Chlamydomonas reinhardtii Bacterial surface antigen (D15) domain-containing protein (CHLRE_03g175200v5)

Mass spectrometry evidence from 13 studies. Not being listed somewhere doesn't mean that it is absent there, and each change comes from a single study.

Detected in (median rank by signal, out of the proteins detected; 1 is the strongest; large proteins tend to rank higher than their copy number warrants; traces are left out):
  cultured cells | rank 690 of 2600 (11 studies, middle half 540 to 860)

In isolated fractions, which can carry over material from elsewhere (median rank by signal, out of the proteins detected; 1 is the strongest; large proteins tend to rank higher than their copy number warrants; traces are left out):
  cultured cells, membranes | rank 210 of 1800 (1 study)
  cultured cells, thylakoids | rank 410 of 2200 (1 study)